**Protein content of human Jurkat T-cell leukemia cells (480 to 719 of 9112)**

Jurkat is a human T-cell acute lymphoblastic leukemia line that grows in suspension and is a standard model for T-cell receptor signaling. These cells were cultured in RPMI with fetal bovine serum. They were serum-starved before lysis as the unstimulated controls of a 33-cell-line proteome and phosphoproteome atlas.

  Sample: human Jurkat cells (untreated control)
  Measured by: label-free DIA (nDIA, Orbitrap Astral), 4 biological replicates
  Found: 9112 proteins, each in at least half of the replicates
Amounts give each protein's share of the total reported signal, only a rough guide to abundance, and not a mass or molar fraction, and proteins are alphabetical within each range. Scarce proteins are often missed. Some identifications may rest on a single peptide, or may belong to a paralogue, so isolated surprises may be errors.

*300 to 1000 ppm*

  ABCE1
  ABHD14B
  ACTG1
  ACTN1
  ACTN4
  ACTR3B
  ADA
  ADSL
  ANP32B
  ARF4
  ARHGDIB
  ARPC2
  ARPC3
  ATP1A1
  ATP5MK
  ATP5PB
  BLVRA
  BTF3
  BUB3
  BZW1
  CALU
  CD3E
  CD47
  CDK1
  COPA
  COTL1
  COX7C
  CTSD
  CYB5R3
  DAD1
  DBN1
  DDX50
  DYNLL1
  EIF3A
  EIF3F
  EIF3G
  EIF4A3
  EIF4B
  EPRS1
  ETF1
  FAM98B
  FBLL1
  FH
  FLNB
  G6PD
  GARS1
  GLRX
  GLUD1
  HECW2
  HPRT1
  KARS1
  LAMP2
  LBR
  LMAN2
  LSM3
  LTA4H
  LUC7L2
  MAT2B
  MCM3
  MCM4
  MCM5
  MCTS1
  ME2
  MRPL12
  MYL12B/MYL12A
  NARS1
  NASP
  NDUFA4
  NEDD8
  NOP58
  NUDC
  NUDT5
  NUP93
  OAT
  PAFAH1B3
  PAK2
  PDIA4
  PEPD
  PFKP
  PGRMC1
  PRKDC
  PRMT5
  PRMT8
  PRPF19
  PSMA7
  PSMA8
  PSMC2
  PSMC5
  PSMD11
  PSMD2
  PSMD4
  PSME3
  PSMF1
  PTGES3
  PUF60
  QARS1
  RAD23B
  RBM8A
  RHOA
  RPL37A
  RPS10
  RPS27L
  RTN4
  RUVBL2
  SAR1A
  SAR1B
  SEC61B
  SF3A1
  SF3A3
  SLC3A2
  SNRPGP15
  SRP14
  SRP9
  SRSF10
  SRSF3
  SRSF7
  SRSF9
  STOML2
  SUMO1
  SUPT16H
  TLN1
  TMEM33
  TOP1
  TOP1MT
  TOP2A
  TUBB6
  TXNL1
  U2AF1
  UBE2L3
  UBE2N
  UQCR10
  VAPA
  VARS1
  WARS1
  WDR77
  YARS1
  YWHAG

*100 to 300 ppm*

  AARS1
  ABCF1
  ACAT1
  AIFM1
  AIMP1
  ANP32E
  ANXA11
  API5
  ARCN1
  ARF5
  ATP5MF
  BCAP31
  CAPG
  CARHSP1
  CD3D
  CDC42
  CHORDC1
  CNN2
  CORO1C
  COX6C
  DDB1
  DEK
  DLD
  DNAJA1
  DPYSL2
  DYNC1H1
  EIF3C
  EIF3D
  EIF3E
  EIF3H
  EIF4G2
  EIF5B
  ELOB
  ESYT1
  FKBP3
  GET3
  GRPEL1
  HARS1
  HMGCS1
  HP1BP3
  HSD17B12
  HSD17B4
  IDH1
  IDI1
  LARP1
  LARS1
  LDHAL6B
  LMNB2
  MAP4
  MAPRE1
  MRTO4
  MTPN
  NAT10
  NOP2
  NOP56
  NPEPPS
  NUTF2
  PDCD5
  PDCD6
  PDHA1
  PFDN1
  PFDN2
  PFDN6
  PPP2CA
  PRPF8
  PSMA2
  PSMB3
  PSMB5
  PSMC3
  PSMD1
  PSMD14
  PSME2
  RANGAP1
  RARS1
  RBM14
  RHOG
  RPA1
  RPL30
  RTRAF
  SAFB2
  SEC61A1
  SEC61G
  SEPTIN11
  SEPTIN9
  SH3BGRL
  SLIRP
  SNRNP70
  SNRPA
  SNRPE
  SPTAN1
  SRI
  SRRM2
  SRSF6
  SUGT1
  TARS1
  THRAP3
  TIMM44
  TMEM97
  TOMM40
  TPD52
  TPD52L2
  TUBA1C
  VPS35